== RAB35 (RAB35 protein) in Bos taurus ==

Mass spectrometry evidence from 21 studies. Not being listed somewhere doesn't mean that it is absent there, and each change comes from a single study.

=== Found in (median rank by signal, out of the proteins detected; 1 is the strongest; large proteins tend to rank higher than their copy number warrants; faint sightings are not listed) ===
- milk somatic cells	no. 230 of 1500 (1 study)
- myoblasts	no. 800 of 4800 (1 study)
- cerebral cortex	no. 410 of 1200 (1 study)
- sour cream (microbial community with Bos taurus)	no. 250 of 400 (1 study)
- milk (Bos mutus with Bos taurus)	no. 270 of 410 (1 study)
- 8-12 cell embryo	no. 890 of 1600 (1 study)
- 4-6 cell embryo	no. 970 of 1600 (1 study)
- embryo	no. 1000 of 1700 (1 study)
- anterior pituitary	no. 1600 of 3800 (1 study)
- granulosa cells	no. 1800 of 4100 (1 study)
- kidney	no. 2100 of 5200 (1 study)
- blastocyst	no. 1600 of 2300 (1 study)
- submandibular gland	no. 1900 of 3100 (1 study)
- arcuate nucleus	no. 2500 of 4300 (1 study)
- testis	no. 2600 of 4400 (1 study)

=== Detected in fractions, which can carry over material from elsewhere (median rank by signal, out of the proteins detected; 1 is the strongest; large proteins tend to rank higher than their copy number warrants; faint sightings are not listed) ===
- infant formula, extracellular vesicles	no. 48 of 480 (1 study)
- rod outer segments, membranes	no. 340 of 2900 (1 study)
- milk, extracellular vesicles	no. 140 of 490 (1 study)
- seminal plasma, extracellular vesicles	no. 330 of 1800 (1 study)
- heart, mitochondria	no. 560 of 3500 (1 study)
- uterine fluid, extracellular vesicles	no. 500 of 2100 (1 study)

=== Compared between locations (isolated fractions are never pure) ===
- Bos taurus decellularized extracellular matrix | endometrium vs oviduct | 1.8-fold lower (n=10)